Detergent-insoluble protein aggregates from Escherichia coli cells during dormancy development

Escherichia coli cells were broken open and the insoluble material was collected by centrifugation, then washed repeatedly with Triton X-100 and deoxycholate to strip away membranes, leaving the detergent-resistant protein aggregate fraction. The study links this aggregation to falling ATP levels and to dormancy, moving cells from the persister state towards the viable-but-nonculturable state as aggregates harden from liquid-like condensates into solids. The chaperone DnaK, which works with ClpB to pull proteins out of aggregates, is proposed to control both aggregate formation and their dissolution during recovery. The culture stage of this sample is not specified.

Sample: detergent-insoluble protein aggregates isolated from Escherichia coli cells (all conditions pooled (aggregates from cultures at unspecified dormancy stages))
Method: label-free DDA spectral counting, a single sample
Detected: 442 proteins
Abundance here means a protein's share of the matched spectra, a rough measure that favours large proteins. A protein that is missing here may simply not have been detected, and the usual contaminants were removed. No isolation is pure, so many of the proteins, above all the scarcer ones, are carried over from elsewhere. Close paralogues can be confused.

tufA [P0A6N3]: 4.8%; aceE [P0AFG9]: 2.2%; ompA [P0A911]: 1.5%; tdcE [Q8XEB4]: 1.4%; ygaU [Q8X937]: 1.3%; groEL [P0A6F7]: 1.3%; gadB [P69911]: 1.2%; aceA [Q8X608]: 1.1%; deoB [P0A6K8]: 1.1%; tnaA [Q8XB34]: 1.1%; dps [P0ABT3]: 1.1%.
dnaK [P0A6Z0]: 1%; aceB [Q8X609]: 1%; acnA [Q8X7C7]: 0.95%; araF [A0A0H3JES9]: 0.9%; fusA [P0A6N0]: 0.86%; rpsB [P0A7V2]: 0.83%; rpsD [P0A7W0]: 0.78%; ahpC [P0AE10]: 0.74%; ptsI [Q8XBL3]: 0.72%; clpB [P63285]: 0.71%; rplA [P0A7L2]: 0.71%.
ygeA [A0A0H3JGH6]: 0.66%; rpoC [P0A8T8]: 0.66%; rpoB [P0A8V4]: 0.66%; rplE [P62401]: 0.64%; gatY [Q8X4R2]: 0.62%; acnB [Q8X957]: 0.6%; slp [A0A0H3JL10]: 0.6%; pta [Q8XCU8]: 0.6%; rplC [P60440]: 0.6%; ettA [P0A9W4]: 0.59%; yeaG [P0ACY5]: 0.55%.
rplB [P60424]: 0.55%; pgk [Q8XD03]: 0.54%; fabB [Q8XCQ8]: 0.54%; rpsG [P66607]: 0.54%; aceF [Q8X966]: 0.54%; gapA [P0A9B4]: 0.54%; rplL [P0A7K4]: 0.52%; eno [P0A6Q1]: 0.5%; ompX [P0A919]: 0.5%; adhE [P0A9Q8]: 0.5%; tig [P0A851]: 0.48%.
aldA [Q8X9U1]: 0.48%; rplF [P0AG57]: 0.47%; gpmA [P62709]: 0.47%; rpsC [P0A7V5]: 0.47%; talB [P0A871]: 0.47%; rplD [P60725]: 0.45%; galK [P0A6T4]: 0.45%; atpA [P0ABB2]: 0.45%; rplW [P0ADZ2]: 0.43%; arcA [P0A9Q3]: 0.43%; katG1 [Q7A978]: 0.43%.
lpdA [P0A9P2]: 0.43%; atpD [P0ABB6]: 0.43%; sucC [P0A838]: 0.43%; acs [Q8X5T5]: 0.41%; glyS [P67031]: 0.41%; rplV [P61177]: 0.4%; mdh [P61891]: 0.38%; araG [P0AAF5]: 0.38%; narG [Q8XDC8]: 0.36%; rpsE [P0A7W3]: 0.36%; rplI [P0A7R3]: 0.36%.
rpoA [P0A7Z6]: 0.35%; pyrG [P0A7E7]: 0.35%; icd [Q8X722]: 0.35%; talA [P0A869]: 0.35%; infB [P0A706]: 0.35%; fabI [P0AEK5]: 0.33%; tsf [P0A6P3]: 0.33%; hslU [P0A6H6]: 0.33%; rpsH [P0A7W9]: 0.33%; ppsA [Q8XEC4]: 0.33%; pykF [P0AD62]: 0.33%.
AU473_22990 [A0AAN1AK76]: 0.33%; sucA [P0AFG5]: 0.31%; rplJ [P0A7J5]: 0.31%; recA [P0A7G8]: 0.29%; sdhA [P0AC43]: 0.29%; AU473_21535 [A0AAN1E4X8]: 0.29%; tktB_2 [A0A0H3JGQ0]: 0.29%; gyrB [P0AES7]: 0.29%; rpsA [P0AG69]: 0.29%; sucB [P0AFG7]: 0.29%; rpsJ [P0A7R7]: 0.29%.
rplK [P0A7J9]: 0.29%; rpsI [P0A7X5]: 0.28%; mreB [Q8X9C9]: 0.28%; lptD [Q8XA13]: 0.28%; nuoG [Q8XCX2]: 0.28%; tolC [A0A0H3JP71]: 0.28%; yajO [Q8XE84]: 0.28%; gatZ [Q8X7H4]: 0.28%; guaA [P64295]: 0.26%; rpsM [P0A7T1]: 0.26%; galM [Q8X944]: 0.26%.
pepT [P65804]: 0.26%; metG [Q8X7E7]: 0.26%; grcA [P68067]: 0.24%; rplS [P0A7K8]: 0.24%; rplR [P0C020]: 0.24%; fbaA [P0AB72]: 0.24%; rpsK [P0A7S1]: 0.24%; Z1423/Z1504 [Q8X4B4]: 0.24%; cysK [P0ABK6]: 0.24%; bamA [P0A942]: 0.24%; htpG [P0A6Z5]: 0.24%.
bipA [P0A3B3]: 0.24%; crp [P0ACK0]: 0.22%; mglB [Q8X641]: 0.22%; pckA [Q8X733]: 0.22%; gadC [P58229]: 0.22%; tpx [P0A864]: 0.22%; ftsH [Q8X9L0]: 0.22%; rplN [P0ADY5]: 0.21%; deoD [P0ABP9]: 0.21%; kbl [P0AB78]: 0.21%; tpiA [P0A860]: 0.21%.
rplO [P66072]: 0.21%; hflK [P0ABC8]: 0.21%; hchA [Q8XB78]: 0.21%; rpsL [P0A7S5]: 0.21%; ygfZ [Q8XD41]: 0.21%; minD [P0AEZ5]: 0.21%; ftsZ [P0A9A8]: 0.21%; dadA [P0A6J7]: 0.21%; poxB [Q8X6L4]: 0.21%; nusA [P0AFF8]: 0.19%; glpK [P0A6F4]: 0.19%.
rplP [P0ADY9]: 0.19%; kdsA [Q8XDE7]: 0.19%; mglA [Q8X5D9]: 0.19%; ytfQ [Q8XCF1]: 0.19%; hldD [P67911]: 0.19%; tktB [A0A0H3JGU9]: 0.19%; Fructose-bisphosphate aldolase class 1 (A0A0H3JLP6): 0.19%; lysU [P0A8N6]: 0.19%; ompR [P0AA18]: 0.19%; uspE [P0AAC2]: 0.19%; sdhB [Q8X9A8]: 0.19%.
dnaJ [Q8XA65]: 0.19%; hns [P0ACG0]: 0.19%; rpoD [Q8XAN5]: 0.17%; add [Q8X661]: 0.17%; sodA [P66828]: 0.17%; rplQ [P0AG46]: 0.17%; yedP [Q8XB99]: 0.17%; prfB [P66024]: 0.17%; yciD [A0A9Q7EDR1]: 0.17%; thrS [Q8XE27]: 0.17%; gnd [Q7DBF8]: 0.17%.
sucD [P0AGF1]: 0.17%; ychF [P0ABU3]: 0.17%; lpp [P69778]: 0.17%; ybaY [Q8XD73]: 0.17%; rpsF [P0A4D1]: 0.17%; rplM [P0AA12]: 0.17%; fadL [Q8XCN6]: 0.17%; alaS [Q8X3W8]: 0.16%; galF [P0AAB7]: 0.16%; plsB [P58130]: 0.16%; ptsG [P69788]: 0.16%.
rpsS [P0A7U5]: 0.16%; trxA [P0AA27]: 0.16%; nusG [P0AFG1]: 0.16%; elaB [P0AEH7]: 0.16%; yqjD [P64583]: 0.16%; yjbJ [P68207]: 0.16%; pykA [Q8XCJ4]: 0.16%; pfo [A0A0H3JDU8]: 0.16%; pgi [P0A6T2]: 0.16%; pmbA [P0AFK1]: 0.16%; maeA [Q8XAS9]: 0.16%.
uspF [P0A4P7]: 0.16%; frdA [Q8XDQ0]: 0.16%; glyQ [P67026]: 0.16%; guaB [P0ADG8]: 0.16%; fabH [P0A6R2]: 0.16%; yniA [P58065]: 0.16%; selD [P66794]: 0.16%; yahK [Q8X6A3]: 0.16%; grxD [P0AC71]: 0.14%; agp [Q8XBZ6]: 0.14%; groES [P0A6G1]: 0.14%.
slyB [P0A906]: 0.14%; hflC [P0ABC5]: 0.14%; osmC [Q8XAT8]: 0.14%; hslO [P0A6Y7]: 0.14%; gatA [P69814]: 0.14%; yeeZ [P0AD13]: 0.14%; rplT [P0A7L5]: 0.14%; obg [Q8X9K7]: 0.14%; purA [P0A7D6]: 0.14%; nuoC [Q8XCW9]: 0.14%; yqhD [Q8XBT8]: 0.14%.
thrA [Q8XA84]: 0.14%; glnS [Q8X9H8]: 0.14%; gabD [Q8X950]: 0.14%; pgl [Q8X926]: 0.14%; atpF [P0ABA2]: 0.14%; ackA [P0A6A5]: 0.14%; ycfP [P0A8E3]: 0.14%; nlpB [A0A0H3JHG0]: 0.14%; oppA [A0A0H3JE39]: 0.14%; otsA [Q8XCE7]: 0.14%; dkgA [Q8XBT6]: 0.14%.
pnp [Q8X9M3]: 0.14%; ydgA [Q8X676]: 0.14%; der [P0A6P6]: 0.14%; AU473_19570 [A0AAN1AIB7]: 0.14%; prs [P0A719]: 0.14%; bcp [P0AE54]: 0.14%; yaeH [P62769]: 0.14%; astC [Q8X598]: 0.14%; aspC [Q8XDF3]: 0.12%; rpsQ [P0AG65]: 0.12%; lepA [P60787]: 0.12%.
prpC [Q8X694]: 0.12%; speA [Q8XCX9]: 0.12%; nuoF [Q8XCX1]: 0.12%; ispG [P62622]: 0.12%; bolA [A0A0H3JCJ5]: 0.12%; crr [Q8XBL1]: 0.12%; ftnA [P0A9A0]: 0.12%; YhcH/YjgK/YiaL family protein (A0A0H3JJN5): 0.12%; rplY [Q8XE69]: 0.12%; osmY [A0A0H3JS36]: 0.12%; glyA [Q8XA55]: 0.12%.
map [P0AE20]: 0.12%; pepD [Q8X7N8]: 0.12%; rne [Q8X8J5]: 0.12%; glaH [Q8X954]: 0.12%; infC [P0A709]: 0.1%; hupA [P0ACF2]: 0.1%; deoC [Q8XB36]: 0.1%; yceF [P58626]: 0.1%; sseA [P58388]: 0.1%; astA [P0AE38]: 0.1%; rpsR [P0A7T9]: 0.1%.
pheT [Q8XE32]: 0.1%; lptB [P0A9V3]: 0.1%; rapZ [P0A896]: 0.1%; cmk [P0A6I2]: 0.1%; iscS [P0A6B9]: 0.1%; yciO [A0A0H3JE90]: 0.1%; aldB [A0A0H3JHL6]: 0.1%; mtlA [Q8XDH1]: 0.1%; ppk [P0A7B2]: 0.1%; AU473_03565 [A0AAN1E1J6]: 0.1%; ygiW [P0ADU6]: 0.1%.
yajQ [P0A8E9]: 0.1%; bamD [P0AC04]: 0.1%; galU [P0AEP5]: 0.1%; speB [P60652]: 0.1%; prpB [Q8X695]: 0.1%; udp [Q8X8L3]: 0.1%; Z3719 [Q8XBF4]: 0.1%; aspA [Q8XDS0]: 0.1%; xthA [Q8XDY5]: 0.1%; nrdA [Q8XE26]: 0.1%; bfr [Q8X890]: 0.1%.
hdeB [Q8X5N1]: 0.1%; rho [P0AG32]: 0.1%; rsmH [P60391]: 0.086%; ydcL [P64452]: 0.086%; gmhA [P63225]: 0.086%; aspS [Q8XCI7]: 0.086%; manX [P69799]: 0.086%; ribC [Q8X622]: 0.086%; glgP [Q8X6Y1]: 0.086%; rhlB [Q8XAT4]: 0.086%; yjgF [Q8XCD0]: 0.086%.
skp [P0AEU9]: 0.086%; rpsP [P0A7T5]: 0.086%; ybjP [Q8X6N7]: 0.086%; efp [P0A6N6]: 0.086%; sodB [P0AGD5]: 0.086%; ndk [P0A764]: 0.086%; osmE [P0ADB2]: 0.086%; yfiF [P0AGJ6]: 0.086%; tdcG_1 [A0A0H3JEQ1]: 0.086%; mfd [A0A0H3JFE1]: 0.086%; ydcJ [A0A0H3JGR9]: 0.086%.
yjdC [A0A0H3JKB1]: 0.086%; fdoG [A0A0H3JLY7]: 0.086%; clpX [P0A6H3]: 0.086%; glk [P0A6V9]: 0.086%; pflA [P0A9N6]: 0.086%; grxB [P0AC61]: 0.086%; rob [P0ACI1]: 0.086%; ppa [P0A7B0]: 0.086%; glnH [P0AEQ5]: 0.086%; yghA [P0AG85]: 0.086%; rpmB [P0A7M4]: 0.086%.
greA [P0A6W7]: 0.086%; cydA [A0A0H3JGI9]: 0.086%; yebC [P67176]: 0.086%; cysS [Q8XCT9]: 0.086%; polA [Q8X8H1]: 0.086%; btuE [Q8X5V9]: 0.086%; fumA [Q8X4P8]: 0.086%; rapA [P60241]: 0.086%; hdeA [P0AET0]: 0.069%; rplU [P0AG49]: 0.069%; ppiB [Q8XCU0]: 0.069%.
fabZ [P0A6Q8]: 0.069%; rpsO [Q8X9M2]: 0.069%; ribB [P0A7J1]: 0.069%; rpmE [P0A7N0]: 0.069%; gatD [P0A9S4]: 0.069%; yggE [P0ADS7]: 0.069%; zapG [P0ADW5]: 0.069%; malE [P0AEY0]: 0.069%; ynhE [Q8X5Z1]: 0.069%; crl [Q8X7N6]: 0.069%; dapD [Q8X8Y7]: 0.069%.
yceH [Q8X8M9]: 0.069%; ydcF [Q8X9T9]: 0.069%; fbp [Q8XCF0]: 0.069%; yeaY [Q8XDR5]: 0.069%; tyrR [Q9LA28]: 0.069%; galE [Q8X942]: 0.069%; ihfB [P0A6Y3]: 0.069%; putA [Q8XEG0]: 0.069%; tsx [P0A928]: 0.069%; ihfA [P0A6X9]: 0.069%; glgA [P0A6V0]: 0.069%.
AU473_23130 [A0AAN1AJL9]: 0.069%; mpl [A0A0H3JRS6]: 0.069%; msrC [A0A0H3JFV7]: 0.069%; hpt [A0A0H3JFB2]: 0.069%; rpoS [A0A096ZJU9]: 0.069%; lon [Q8XE60]: 0.069%; rnc [P0A7Y2]: 0.069%; ppsR [P0A8A6]: 0.069%; serS [P0A8L3]: 0.069%; lpxC [P0A727]: 0.069%; artP [P0AAF8]: 0.069%.
ybgI [P0AFP8]: 0.069%; hyaB [Q8XC37]: 0.069%; bamB [Q8XAA9]: 0.069%; murA [Q8X9J9]: 0.069%; acuI [Q8X9C1]: 0.069%; hemL [Q8X4V5]: 0.069%; trpS [P67589]: 0.069%; pepB [P58473]: 0.069%; asnS [P58694]: 0.069%; cra [P0ACP3]: 0.069%; yfcH [Q8XCT2]: 0.052%.
hflX [Q8XDN1]: 0.052%; acrB_1 [Q8XD55]: 0.052%; gcvP [Q8XD33]: 0.052%; pepP [Q8XD29]: 0.052%; cmoA [Q8XCH6]: 0.052%; zwf [Q8XCJ6]: 0.052%; uspG [Q8XBT3]: 0.052%; leuS [Q8XBN8]: 0.052%; gltX [Q8XBN2]: 0.052%; dcp [Q8XB30]: 0.052%; rbsB [Q8XAW6]: 0.052%.
uxuA [Q8XEG9]: 0.052%; thrC [Q8XA80]: 0.052%; ileS [Q8XA49]: 0.052%; murE [Q8X9Z2]: 0.052%; narY [Q8X9Y1]: 0.052%; ydbC [Q8X9R8]: 0.052%; mug [Q8XAN4]: 0.052%; rpmA [P0A7M0]: 0.052%; tdh [Q8XEJ1]: 0.052%; yhhW [P58116]: 0.052%; rlmL [Q8XDB2]: 0.052%.
yedD [Q8XBB5]: 0.052%; yegP [Q8X7I0]: 0.052%; phoP [Q8X738]: 0.052%; ydhS [Q8X619]: 0.052%; rcsB [P69409]: 0.052%; malK [P68188]: 0.052%; proXp-y [P64484]: 0.052%; yibT [P0C265]: 0.052%; gadA [P58228]: 0.052%; moaB [P0AF00]: 0.052%; fre [P0AEN3]: 0.052%.
cydB [P0ABK4]: 0.052%; ybeD [P0A8J6]: 0.052%; ybjQ [P0A8C3]: 0.052%; rpmC [P0A7M8]: 0.052%; fadB [Q8X8I2]: 0.052%; pfkA [P0A797]: 0.052%; secA [Q8X996]: 0.052%; uvrA [Q8X5U9]: 0.052%; engB [Q8X8H0]: 0.052%; aroG [P0AB92]: 0.052%; fabF [P0AAI7]: 0.052%.
qmcA [P0AA55]: 0.052%; ybeZ [P0A9K5]: 0.052%; gstA [P0A9D3]: 0.052%; glnA [P0A9C7]: 0.052%; pal [P0A913]: 0.052%; udk [P0A8F6]: 0.052%; ymdB [P0A8D8]: 0.052%; rpoZ [P0A802]: 0.052%; rpiA [P0A7Z2]: 0.052%; prfC [P0A7I6]: 0.052%; rbfA [P0A7G4]: 0.052%.
purC [P0A7D9]: 0.052%; minE [P0A736]: 0.052%; fabA [P0A6Q4]: 0.052%; ddlA [P0A6J9]: 0.052%; AU473_23190 [A0AAN1E564]: 0.052%; srmB [A0AAN1AEU4]: 0.052%; pssA [A0A0H3JHK2]: 0.052%; csiE [A0A0H3JGY5]: 0.052%; tdcE_2 [Q8XAF2]: 0.052%; ybeL [P0AAU1]: 0.052%; atpH [P0ABA5]: 0.052%.
ybhB [Q8X828]: 0.052%; atpG [P0ABA8]: 0.052%; truD [Q8X7Y6]: 0.052%; yciK [Q8X7C3]: 0.052%; ppc [Q8X743]: 0.052%; argE [Q8X742]: 0.052%; sthA [Q8X727]: 0.052%; prlC [Q8X5Q2]: 0.052%; gabT [Q8X4V9]: 0.052%; tas [Q8X4N8]: 0.052%; pepA [P68768]: 0.052%.
murC [P65471]: 0.052%; ribH [P61717]: 0.052%; tkrA [P58220]: 0.052%; mscS [P0C0S2]: 0.052%; ssb [P0AGE2]: 0.052%; yibN [P0AG29]: 0.052%; ppx [P0AFL8]: 0.052%; nagA [P0AF19]: 0.052%; hupB [P0ACF6]: 0.052%; sspA [P0ACA5]: 0.052%; frdB [P0AC49]: 0.052%.
corA [P0ABI6]: 0.052%; yiaD [Q8XDP2]: 0.052%.

Besides abundant translation factors and ribosomal proteins, the aggregates carry the disaggregation machinery DnaK and ClpB along with GroEL and trigger factor, consistent with chaperones binding aggregated substrates. Several starvation-linked proteins rank high, including Dps, the glyoxylate-shunt enzymes isocitrate lyase and malate synthase, glutamate decarboxylase and Slp, as do central energy enzymes such as the pyruvate dehydrogenase subunits and aconitases. The outer membrane proteins OmpA and OmpX remain despite the detergent washes, so the pellet is not purely cytoplasmic aggregate.